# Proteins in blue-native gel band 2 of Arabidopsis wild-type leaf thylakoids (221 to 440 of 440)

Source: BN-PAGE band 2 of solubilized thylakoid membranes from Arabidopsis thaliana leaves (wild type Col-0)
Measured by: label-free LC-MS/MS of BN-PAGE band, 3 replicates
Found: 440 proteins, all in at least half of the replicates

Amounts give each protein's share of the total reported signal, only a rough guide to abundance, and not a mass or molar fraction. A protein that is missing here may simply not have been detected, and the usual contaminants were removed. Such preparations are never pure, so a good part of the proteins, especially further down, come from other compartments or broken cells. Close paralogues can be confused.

221. rps15 (Small ribosomal subunit protein uS15c) [P56805] [49 ppm, known location: plastid and chloroplast]
222. At1g29470 (Probable methyltransferase PMT24) [Q6NPR7] [49 ppm, known location: Golgi]
223. MPT3 (Mitochondrial phosphate carrier protein 3, mitochondrial) [Q9FMU6] [49 ppm, known location: mitochondrion]
224. PNSL2 (Photosynthetic NDH subunit of lumenal location 2, chloroplastic) [Q9XI73] [48 ppm, known location: plastid and chloroplast]
225. MIC60 (MICOS complex subunit MIC60, mitochondrial) [Q9ASV5] [48 ppm, known location: mitochondrion]
226. DEGP1 (Protease Do-like 1, chloroplastic) [O22609] [48 ppm, known location: plastid and chloroplast]
227. Y3IP1 (Ycf3-interacting protein 1, chloroplastic) [Q9LU01] [47 ppm, known location: plastid and chloroplast]
228. TIC20-V (Protein TIC 20-v, chloroplastic) [Q9FM67] [47 ppm, known location: plastid and chloroplast]
229. AOC1 (Allene oxide cyclase 1, chloroplastic) [Q9LS03] [47 ppm, known location: plastid and chloroplast]
230. CCD4 (Probable carotenoid cleavage dioxygenase 4, chloroplastic) [O49675] [47 ppm, known location: plastid and chloroplast]
231. PGM48 (Plastoglobule-localized metallopeptidase 48, chloroplastic) [Q9LSC4] [47 ppm, known location: plastid and chloroplast]
232. THF1 (Protein THYLAKOID FORMATION 1, chloroplastic) [Q9SKT0] [46 ppm, known location: plastid and chloroplast]
233. PNSL4 (Photosynthetic NDH subunit of lumenal location 4, chloroplastic) [Q9SCY3] [44 ppm, known location: plastid and chloroplast]
234. AT5G20140 (haem-binding protein 5) [44 ppm]
235. ALDH2B4 (Aldehyde dehydrogenase family 2 member B4, mitochondrial) [Q9SU63] [43 ppm, known location: mitochondrion]
236. RPL6 (Large ribosomal subunit protein uL6c) [O23049] [43 ppm, known location: plastid and chloroplast]
237. At3g09050 (8-amino-7-oxononanoate synthase) [AT3G09050] [43 ppm]
238. CRR41 (Protein CHLORORESPIRATORY REDUCTION 41, chloroplastic) [Q9C685] [43 ppm, known location: plastid and chloroplast]
239. TATA (Sec-independent protein translocase protein TATA, chloroplastic) [Q9LKU2] [43 ppm, known location: plastid and chloroplast]
240. ALB3 (Inner membrane protein ALBINO3, chloroplastic) [Q8LBP4] [43 ppm, known location: plastid and chloroplast]
241. NDC1 (Alternative NAD(P)H-ubiquinone oxidoreductase C1, chloroplastic/mitochondrial) [Q8GXR9] [42 ppm, known location: mitochondrion and plastid]
242. SPP (Stromal processing peptidase, chloroplastic) [Q9FIH8] [42 ppm, known location: plastid and chloroplast]
243. TPT (Triose phosphate/phosphate translocator TPT, chloroplastic) [Q9ZSR7] [41 ppm, known location: plastid and chloroplast]
244. RPP0B/RPP0A/RPP0C (Large ribosomal subunit protein uL10y) [Q42112] [40 ppm]
245. AAE15 (Long-chain-fatty-acid--[acyl-carrier-protein] ligase AEE15, chloroplastic) [Q8W471] [40 ppm, known location: plastid and chloroplast]
246. At5g42765 (Uncharacterized protein) [AT5G42765] [39 ppm]
247. At2g43180 (Phosphoenolpyruvate carboxylase family protein) [AT2G43180] [39 ppm]
248. At3g53470 (2,3-bisphosphoglycerate-independent phosphoglycerate mutase) [AT3G53470] [38 ppm]
249. HCAR (7-hydroxymethyl chlorophyll a reductase, chloroplastic) [Q8GS60] [38 ppm, known location: plastid and chloroplast]
250. HSP70-3/HSP70-4/HSP70-2/… (Heat shock 70 kDa protein 3) [O65719] [37 ppm, known location: cytoplasm and nucleus]
251. GAPA2 (Glyceraldehyde-3-phosphate dehydrogenase GAPA2, chloroplastic) [Q9LPW0] [37 ppm, known location: plastid and chloroplast]
252. LHCA2 (Photosystem I chlorophyll a/b-binding protein 2, chloroplastic) [Q9SYW8] [37 ppm, known location: plastid and chloroplast]
253. At1g14270 (CAAX amino terminal protease family protein) [AT1G14270] [37 ppm]
254. AVP1 (Pyrophosphate-energized vacuolar membrane proton pump 1) [P31414] [37 ppm, known location: vacuole and endosome membrane]
255. FC2 (Ferrochelatase-2, chloroplastic) [O04921] [36 ppm, known location: plastid and chloroplast]
256. HCF136 (Photosystem II stability/assembly factor HCF136, chloroplastic) [O82660] [36 ppm, known location: plastid and chloroplast]
257. AT5G37360.1 [36 ppm]
258. PES1 (Phytyl ester synthase 1, chloroplastic) [Q9ZVN2] [35 ppm, known location: plastid and chloroplast]
259. YCF54 (Protein YCF54, chloroplastic) [Q9LVM3] [35 ppm, known location: plastid and chloroplast]
260. ARASP2 (Probable membrane metalloprotease ARASP2, chloroplastic) [O23053] [34 ppm, known location: plastid and chloroplast]
261. RBCS-2B/RBCS-3B (Ribulose bisphosphate carboxylase small subunit 2B, chloroplastic) [P10797] [34 ppm, known location: plastid and chloroplast]
262. MET1 (Protein MET1, chloroplastic) [Q94BS2] [34 ppm, known location: plastid and chloroplast]
263. PAP12 (Probable plastid-lipid-associated protein 12, chloroplastic) [Q8LAP6] [33 ppm, known location: plastid and chloroplast]
264. RPL4 (Large ribosomal subunit protein uL4c) [O50061] [33 ppm, known location: plastid and chloroplast]
265. AOX4 (Ubiquinol oxidase 4, chloroplastic/chromoplastic) [Q56X52] [33 ppm, known location: plastid and chloroplast]
266. At2g34460 (Uncharacterized protein At2g34460, chloroplastic) [Q8H124] [32 ppm, known location: plastid and chloroplast]
267. ndhI (NAD(P)H-quinone oxidoreductase subunit I, chloroplastic) [P56755] [32 ppm, known location: plastid and chloroplast]
268. PSB27-1 (Photosystem II repair protein PSB27-H1, chloroplastic) [Q9LR64] [31 ppm, known location: plastid and chloroplast]
269. LTO1 (Thiol-disulfide oxidoreductase LTO1) [Q8L540] [31 ppm, known location: plastid and chloroplast]
270. CCB3 (Protein COFACTOR ASSEMBLY OF COMPLEX C SUBUNIT B CCB3, chloroplastic) [Q8RWM7] [31 ppm, known location: plastid and chloroplast]
271. At1g14345 (NAD(P)-linked oxidoreductase superfamily protein) [AT1G14345] [30 ppm]
272. At2g35410 (Putative chloroplast RNA binding protein) [AT2G35410] [30 ppm]
273. CURT1C (Protein CURVATURE THYLAKOID 1C, chloroplastic) [Q9M812] [30 ppm, known location: plastid and chloroplast]
274. RPS9 (Small ribosomal subunit protein uS9c) [Q9XJ27] [30 ppm, known location: plastid and chloroplast]
275. BCA2 (Beta carbonic anhydrase 2, chloroplastic) [P42737] [29 ppm, known location: plastid and chloroplast]
276. DXS (1-deoxy-D-xylulose-5-phosphate synthase, chloroplastic) [Q38854] [29 ppm, known location: plastid and chloroplast]
277. GWD3 (Phosphoglucan, water dikinase, chloroplastic) [Q6ZY51] [29 ppm, known location: plastid and chloroplast]
278. LPA3 (Protein LPA3) [Q8H0W0] [29 ppm, known location: plastid and chloroplast]
279. DJA6 (Chaperone protein dnaJ A6, chloroplastic) [Q9SJZ7] [29 ppm, known location: plastid and chloroplast]
280. LCKB2 (Sphingoid long-chain bases kinase 2, mitochondrial) [O82359] [29 ppm, known location: mitochondrion]
281. TUBB8/TUBB7/TUBB4/… (Tubulin beta-8 chain) [P29516] [29 ppm, known location: cytoplasm and cytoskeleton]
282. CRR42 (Protein CHLORORESPIRATORY REDUCTION 42, chloroplastic) [F4K6X0] [29 ppm, known location: plastid and chloroplast]
283. PSAE1 (Photosystem I reaction center subunit IV A, chloroplastic) [Q9S831] [28 ppm, known location: plastid and chloroplast]
284. TRXM2 (Thioredoxin M2, chloroplastic) [Q9SEU8] [28 ppm, known location: plastid and chloroplast]
285. At2g20920 ((thale cress) hypothetical protein) [AT2G20920] [28 ppm]
286. RPL27 (Large ribosomal subunit protein bL27c) [Q9FLN4] [28 ppm, known location: plastid and chloroplast]
287. cox2arabC [28 ppm]
288. At4g10000 (Thioredoxin family protein) [AT4G10000] [27 ppm]
289. GAPC2/GAPC1 (Glyceraldehyde-3-phosphate dehydrogenase GAPC2, cytosolic) [Q9FX54] [27 ppm, known location: cytoplasm and nucleus]
290. GC1 (Epimerase family protein SDR39U1 homolog, chloroplastic) [Q9SJU9] [26 ppm, known location: plastid and chloroplast]
291. ACT7 (Actin-7) [P53492] [26 ppm, known location: cytoplasm and cytoskeleton]
292. STR10 (Rhodanese-like domain-containing protein 10) [Q9SR92] [26 ppm, known location: membrane]
293. EGY1 (Probable zinc metalloprotease EGY1, chloroplastic) [Q949Y5] [26 ppm, known location: plastid and chloroplast]
294. PLR1 (Pyridoxal reductase, chloroplastic) [Q56Y42] [26 ppm, known location: plastid and chloroplast]
295. CGLD27 (Protein CONSERVED IN THE GREEN LINEAGE AND DIATOMS 27, chloroplastic) [Q9FN15] [26 ppm, known location: membrane and plastid]
296. KEA1 (K(+) efflux antiporter 1, chloroplastic) [Q9ZTZ7] [26 ppm, known location: plastid and chloroplast]
297. SECE1 (Preprotein translocase subunit SECE1) [O23342] [25 ppm, known location: plastid and chloroplast]
298. CURT1D (Protein CURVATURE THYLAKOID 1D, chloroplastic) [Q8LDD3] [24 ppm, known location: plastid and chloroplast]
299. CAT3 (Catalase-3) [Q42547] [24 ppm, known location: peroxisome]
300. PSY1 (Phytoene synthase 1, chloroplastic) [P37271] [24 ppm, known location: plastid and chloroplast]
301. ABCB29 (ABC transporter B family member 29, chloroplastic) [Q9LZB8] [24 ppm, known location: plastid and chloroplast]
302. CGL160 (Protein CONSERVED ONLY IN THE GREEN LINEAGE 160, chloroplastic) [O82279] [24 ppm, known location: plastid and chloroplast]
303. AT2G32640 (SUPPRESSOR OF ZEAXANTHIN-LESS 1,lycopene beta-cylcase) [23 ppm]
304. RRL (Protein RETARDED ROOT GROWTH-LIKE) [Q9FNB2] [23 ppm, known location: mitochondrion]
305. GDPDL3 (Glycerophosphodiester phosphodiesterase GDPDL3) [Q9SZ11] [23 ppm, known location: cell membrane]
306. FAD6 (Omega-6 fatty acid desaturase, chloroplastic) [P46312] [23 ppm, known location: plastid and chloroplast]
307. LUT2 (Lycopene epsilon cyclase, chloroplastic) [Q38932] [22 ppm, known location: plastid and chloroplast]
308. AT2G35660.1 [22 ppm]
309. MSD1 (Superoxide dismutase [Mn] 1, mitochondrial) [O81235] [22 ppm, known location: mitochondrion]
310. At5g11840 (YCF36, putative (DUF1230)) [AT5G11840] [21 ppm]
311. MPPbeta (Probable mitochondrial-processing peptidase subunit beta, mitochondrial) [Q42290] [21 ppm, known location: mitochondrion]
312. ndhN (NAD(P)H-quinone oxidoreductase subunit N, chloroplastic) [Q9LVM2] [21 ppm, known location: plastid and chloroplast]
313. At2g44920 (Thylakoid lumenal 15 kDa protein 1, chloroplastic) [O22160] [21 ppm, known location: plastid and chloroplast]
314. HSP70-7 (Heat shock 70 kDa protein 7, chloroplastic) [Q9LTX9] [21 ppm, known location: plastid and chloroplast]
315. CBSDUFCH1/CBSDUFCH2 (Putative DUF21 domain-containing protein At3g13070, chloroplastic) [Q9LK65] [21 ppm, known location: plastid and chloroplast]
316. ATJ3/ATJ2 (Chaperone protein dnaJ 3) [Q94AW8] [21 ppm, known location: membrane]
317. BAS1 (2-Cys peroxiredoxin BAS1, chloroplastic) [Q96291] [21 ppm, known location: plastid and chloroplast]
318. At5g59250 (D-xylose-proton symporter-like 3, chloroplastic) [Q0WWW9] [21 ppm, known location: plastid and chloroplast]
319. At5g35970 (AT5G35970 protein) [AT5G35970] [21 ppm]
320. FLA8 (Fasciclin-like arabinogalactan protein 8) [O22126] [20 ppm, known location: cell membrane]
321. CRTISO (Prolycopene isomerase, chloroplastic) [Q9M9Y8] [20 ppm, known location: plastid and chloroplast]
322. FKBP17-2 (Peptidyl-prolyl cis-trans isomerase FKBP17-2, chloroplastic) [Q9LDY5] [20 ppm, known location: plastid and chloroplast]
323. PTAC2 (Pentatricopeptide repeat-containing protein At1g74850, chloroplastic) [Q9S7Q2] [20 ppm, known location: plastid and chloroplast]
324. OHP1 (Light-harvesting complex-like protein OHP1, chloroplastic) [O81208] [20 ppm, known location: plastid and chloroplast]
325. DEGP2 (Protease Do-like 2, chloroplastic) [O82261] [20 ppm, known location: plastid and chloroplast]
326. RPL24 (Large ribosomal subunit protein uL24c) [P92959] [20 ppm, known location: plastid and chloroplast]
327. At4g28740 (LOW PSII ACCUMULATION-like protein) [AT4G28740] [19 ppm]
328. At4g13200 (Uncharacterized protein At4g13200, chloroplastic) [Q8LDV3] [19 ppm, known location: plastid and chloroplast]
329. At3g20820 (Leucine-rich repeat-containing N-terminal plant-type domain-containing protein) [AT3G20820] [19 ppm]
330. VDE1 (Violaxanthin de-epoxidase, chloroplastic) [Q39249] [19 ppm, known location: plastid and chloroplast]
331. LLP (Lectin-like protein) [Q9LZF5] [19 ppm, known location: secreted and extracellular space]
332. PAP11 (Probable plastid-lipid-associated protein 11, chloroplastic) [O81304] [19 ppm, known location: plastid and chloroplast]
333. GYRA (DNA gyrase subunit A, chloroplastic/mitochondrial) [Q9CAF6] [19 ppm, known location: plastid and chloroplast]
334. ANTR1 (Sodium-dependent phosphate transport protein 1, chloroplastic) [O82390] [19 ppm, known location: plastid and chloroplast]
335. At3g47520 (Malate dehydrogenase, chloroplastic) [Q9SN86] [19 ppm, known location: plastid and chloroplast]
336. rps2 (Small ribosomal subunit protein uS2c) [P56797] [19 ppm, known location: plastid and chloroplast]
337. At2g46100 ((thale cress) hypothetical protein) [AT2G46100] [18 ppm]
338. At1g33590 (Leucine-rich repeat (LRR) family protein) [AT1G33590] [18 ppm]
339. RPL17 (Large ribosomal subunit protein bL17c) [Q9M385] [18 ppm, known location: plastid and chloroplast]
340. At3g24190 (AT3g24190/MUJ8_17) [AT3G24190] [18 ppm]
341. At2g17972 (Expressed protein) [AT2G17972] [18 ppm]
342. AT2G23670.1 (homolog of Synechocystis YCF37) [17 ppm]
343. At5g19540 (Thermosome subunit gamma) [AT5G19540] [17 ppm]
344. At1g50450 (Saccharopine dehydrogenase NADP binding domain-containing protein) [AT1G50450] [17 ppm]
345. CEQORH (Chloroplast envelope quinone oxidoreductase homolog) [Q9SV68] [17 ppm, known location: plastid and chloroplast]
346. PGK1 (Phosphoglycerate kinase 1, chloroplastic) [Q9LD57] [16 ppm, known location: plastid and chloroplast]
347. At4g36440 (G-protein coupled receptor) [AT4G36440] [16 ppm]
348. At5g48790 (LOW PSII ACCUMULATION protein (DUF1995)) [AT5G48790] [16 ppm]
349. ndhO (NAD(P)H-quinone oxidoreductase subunit O, chloroplastic) [Q9S829] [16 ppm, known location: plastid and chloroplast]
350. GGAT1/GGAT2 (Glutamate--glyoxylate aminotransferase 1) [Q9LR30] [16 ppm, known location: peroxisome]
351. GNAT5 (GCN5-related N-acetyltransferase 5, chloroplastic) [Q9LR91] [16 ppm, known location: plastid and chloroplast]
352. At5g27560 (DUF1995 domain protein, putative (DUF1995)) [AT5G27560] [15 ppm]
353. CGS1 (Cystathionine gamma-synthase 1, chloroplastic) [P55217] [15 ppm, known location: plastid and chloroplast]
354. RBCS-1A (Ribulose bisphosphate carboxylase small subunit 1A, chloroplastic) [P10795] [15 ppm, known location: plastid and chloroplast]
355. At3g51580 ((thale cress) hypothetical protein) [AT3G51580] [15 ppm]
356. PTST (Protein PTST homolog 3, chloroplastic) [F4KFB3] [15 ppm, known location: plastid and chloroplast]
357. At1g12800 (S1 domain-containing RBP) [AT1G12800] [15 ppm]
358. At5g38520 (AB hydrolase-1 domain-containing protein) [AT5G38520] [15 ppm]
359. rps4 (Small ribosomal subunit protein uS4c) [P56799] [15 ppm, known location: plastid and chloroplast]
360. ndhS (NAD(P)H-quinone oxidoreductase subunit S, chloroplastic) [Q9T0A4] [14 ppm, known location: plastid and chloroplast]
361. FBA3 (Fructose-bisphosphate aldolase 3, chloroplastic) [Q9ZU52] [14 ppm, known location: plastid and chloroplast]
362. OSCA3.1 (Hyperosmolality-gated Ca2+ permeable channel 3.1) [Q9C8G5] [14 ppm, known location: membrane]
363. PHS2 (Alpha-glucan phosphorylase 2, cytosolic) [Q9SD76] [14 ppm, known location: cytoplasm]
364. TSN1 (Ribonuclease TUDOR 1) [Q8VZG7] [14 ppm, known location: cytoplasm and cytoplasmic granule]
365. LPD2/LPD1 (Dihydrolipoyl dehydrogenase 2, chloroplastic) [F4JLP5] [14 ppm, known location: plastid and chloroplast]
366. PPD1 (PsbP domain-containing protein 1, chloroplastic) [O23403] [14 ppm, known location: plastid and chloroplast]
367. GLDP1 (Glycine dehydrogenase (decarboxylating) 1, mitochondrial) [Q94B78] [14 ppm, known location: mitochondrion]
368. At1g78830 (EP1-like glycoprotein 2) [Q9ZVA2] [13 ppm, known location: secreted and cell wall]
369. FUM1 (Fumarate hydratase 1, mitochondrial) [P93033] [13 ppm, known location: mitochondrion]
370. SQD2 (Sulfoquinovosyl transferase SQD2) [Q8S4F6] [13 ppm, known location: plastid and chloroplast]
371. SHM2 (Serine hydroxymethyltransferase 2, mitochondrial) [Q94C74] [13 ppm, known location: mitochondrion]
372. BOU (Mitochondrial carnitine/acylcarnitine carrier-like protein) [Q93XM7] [13 ppm, known location: mitochondrion]
373. PES2 (Phytyl ester synthase 2, chloroplastic) [Q9LW26] [13 ppm, known location: plastid and chloroplast]
374. RPS14A/RPS14C (Small ribosomal subunit protein uS11z) [Q9SIH0] [13 ppm, known location: cytoplasm]
375. PGDH1/PGDH3 (D-3-phosphoglycerate dehydrogenase 1, chloroplastic) [O49485] [13 ppm, known location: plastid and chloroplast]
376. At5g46580 (Pentatricopeptide repeat-containing protein At5g46580, chloroplastic) [Q9LS25] [13 ppm, known location: plastid and chloroplast]
377. RPL9B (Large ribosomal subunit protein uL6z/uL6y) [P49209] [13 ppm]
378. CYP97C1 (Carotene epsilon-monooxygenase, chloroplastic) [Q6TBX7] [12 ppm, known location: plastid and chloroplast]
379. RER4 (Protein RETICULATA-RELATED 4, chloroplastic) [Q94CJ5] [12 ppm, known location: plastid and chloroplast]
380. At3g09580 ((thale cress) hypothetical protein) [AT3G09580] [12 ppm]
381. At1g06690 (Uncharacterized oxidoreductase At1g06690, chloroplastic) [Q94A68] [11 ppm, known location: plastid and chloroplast]
382. At2g41040 (Uncharacterized methyltransferase At2g41040, chloroplastic) [Q0WPT7] [11 ppm, known location: plastid and chloroplast]
383. At1g50020 (F2J10.10 protein) [AT1G50020] [11 ppm]
384. At1g74640 (Alpha/beta-Hydrolases superfamily protein) [AT1G74640] [11 ppm]
385. At4g31560 (high chlorophyll fluorescence 153) [AT4G31560] [11 ppm]
386. NDPK3/NDK4 (Nucleoside diphosphate kinase III, chloroplastic/mitochondrial) [O49203] [11 ppm, known location: plastid and chloroplast]
387. ndhJ (NAD(P)H-quinone oxidoreductase subunit J, chloroplastic) [P56754] [11 ppm, known location: plastid and chloroplast]
388. PAP5 (Probable plastid-lipid-associated protein 5, chloroplastic) [Q6DBN2] [11 ppm, known location: plastid and chloroplast]
389. VSR1/VSR3/VSR4 (Vacuolar-sorting receptor 1) [P93026] [10 ppm, known location: membrane and Golgi]
390. ATP4 (ATP synthase protein MI25) [Q04613] [10 ppm, known location: mitochondrion]
391. TPC1 (Two pore calcium channel protein 1) [Q94KI8] [10 ppm, known location: vacuole]
392. At1g22410 (Phospho-2-dehydro-3-deoxyheptonate aldolase) [AT1G22410] [9.9 ppm]
393. At1g64430 (AT1G64430 protein) [AT1G64430] [9.8 ppm]
394. At4g24090 (Uncharacterized protein AT4g24090) [AT4G24090] [9.6 ppm]
395. At4g13550 (Uncharacterized protein At4g13550) [AT4G13550] [9.5 ppm]
396. NADP-ME2/NADP-ME3 (NADP-dependent malic enzyme 2) [Q9LYG3] [9.5 ppm, known location: cytoplasm]
397. At4g31210 (DNA topoisomerase) [AT4G31210] [9.1 ppm]
398. HSP90-5 (Heat shock protein 90-5, chloroplastic) [Q9SIF2] [9 ppm, known location: plastid and chloroplast]
399. VDAC1 (Mitochondrial outer membrane protein porin 1) [Q9SRH5] [9 ppm, known location: mitochondrion]
400. RPS18A (Small ribosomal subunit protein uS13z/uS13y/uS13x) [P34788] [9 ppm, known location: cytoplasm]
401. AOC4 (Allene oxide cyclase 4, chloroplastic) [Q93ZC5] [8.9 ppm, known location: plastid and chloroplast]
402. rps7-A (Small ribosomal subunit protein uS7cz/uS7cy) [P61841] [8.5 ppm, known location: plastid and chloroplast]
403. SBT1.8 (Subtilisin-like protease SBT1.8) [Q9ZUF6] [8.4 ppm, known location: secreted]
404. PUMP1 (Mitochondrial uncoupling protein 1) [O81845] [8.3 ppm, known location: mitochondrion]
405. RPL28A/RPL28C (Large ribosomal subunit protein eL28z) [O82204] [8.3 ppm, known location: cytoplasm and nucleus]
406. AGT1 (Serine--glyoxylate aminotransferase) [Q56YA5] [8.3 ppm, known location: peroxisome]
407. PPD4 (PsbP domain-containing protein 4, chloroplastic) [O49292] [8.1 ppm, known location: plastid and chloroplast]
408. PMDH1 (Malate dehydrogenase 1, peroxisomal) [O82399] [8 ppm, known location: peroxisome]
409. ENODL2 (Early nodulin-like protein 2) [Q9T076] [7.9 ppm, known location: cell membrane]
410. BIP2/BIP1 (Heat shock 70 kDa protein BIP2) [Q39043] [7.8 ppm, known location: endoplasmic reticulum and nucleus]
411. AT4G00860.1 (Arabidopsis thaliana ozone-induced protein 1) [7.6 ppm]
412. HEMB1 (Delta-aminolevulinic acid dehydratase 1, chloroplastic) [Q9SFH9] [7.6 ppm, known location: plastid and chloroplast]
413. rpl22 (Large ribosomal subunit protein uL22c) [P56795] [7.5 ppm, known location: plastid and chloroplast]
414. AT5G63040.2 [7.5 ppm]
415. CNX1 (Calnexin homolog 1) [P29402] [7.4 ppm, known location: endoplasmic reticulum]
416. At5g06220 (Uncharacterized protein At5g06220) [AT5G06220] [7.4 ppm]
417. CAT2 (Catalase-2) [P25819] [7.1 ppm, known location: cytoplasm and cytosol]
418. TKL-1 (Transketolase-1, chloroplastic) [Q8RWV0] [7 ppm, known location: plastid and chloroplast]
419. At5g05200 (Uncharacterized aarF domain-containing protein kinase At5g05200, chloroplastic) [Q9ASX5] [7 ppm, known location: plastid and chloroplast]
420. TMN9/TMN8 (Transmembrane 9 superfamily member 9) [Q9C5N2] [7 ppm, known location: endosome membrane and Golgi]
421. At4g25900 (glucose-6-phosphate 1-epimerase) [AT4G25900] [6.9 ppm]
422. TERC (Thylakoid membrane protein TERC, chloroplastic) [F4JZG9] [6.7 ppm, known location: plastid and chloroplast]
423. CYP38 (Peptidyl-prolyl cis-trans isomerase CYP38, chloroplastic) [Q9SSA5] [6.6 ppm, known location: plastid and chloroplast]
424. CPN60B2/CPN60B1/CPN60B3 (Chaperonin 60 subunit beta 2, chloroplastic) [Q9LJE4] [6.4 ppm, known location: plastid and chloroplast]
425. RNJ (Ribonuclease J) [Q84W56] [6 ppm, known location: plastid and chloroplast]
426. VIPP1 (Membrane-associated protein VIPP1, chloroplastic) [O80796] [6 ppm, known location: plastid and chloroplast]
427. CHLD (Magnesium-chelatase subunit ChlD, chloroplastic) [Q9SJE1] [5.9 ppm, known location: plastid and chloroplast]
428. RPP2A (Large ribosomal subunit protein P2z) [P51407] [5.7 ppm]
429. At2g38780 (Cytochrome C oxidase subunit) [AT2G38780] [5.6 ppm]
430. PLGG1 (Plastidal glycolate/glycerate translocator 1, chloroplastic) [Q9FVQ4] [5.6 ppm, known location: plastid and chloroplast]
431. ABCG36/ABCG35 (ABC transporter G family member 36) [Q9XIE2] [5.5 ppm, known location: cell membrane and Golgi]
432. MDAR4 (Monodehydroascorbate reductase 4, peroxisomal) [Q9LK94] [5.3 ppm, known location: peroxisome]
433. CPN60A1 (Chaperonin 60 subunit alpha 1, chloroplastic) [P21238] [5.3 ppm, known location: plastid and chloroplast]
434. CARB (Carbamoyl phosphate synthase arginine-specific large chain, chloroplastic) [Q42601] [5.2 ppm, known location: plastid and chloroplast]
435. MFP1 (MAR-binding filament-like protein 1) [Q9LW85] [4.9 ppm, known location: plastid and chloroplast]
436. FLA13/FLA9 (Fasciclin-like arabinogalactan protein 13) [Q9FFH6] [3.3 ppm, known location: cell membrane]
437. HSP90-7 (Endoplasmin homolog) [Q9STX5] [2.9 ppm, known location: endoplasmic reticulum]
438. ATPC (ATP synthase subunit gamma, mitochondrial) [Q96250] [2.6 ppm, known location: mitochondrion]
439. CYP37 (Peptidyl-prolyl cis-trans isomerase CYP37, chloroplastic) [P82869] [1.6 ppm, known location: plastid and chloroplast]
440. At2g32240 (At2g32240/F22D22.1) [AT2G32240] [1.2 ppm]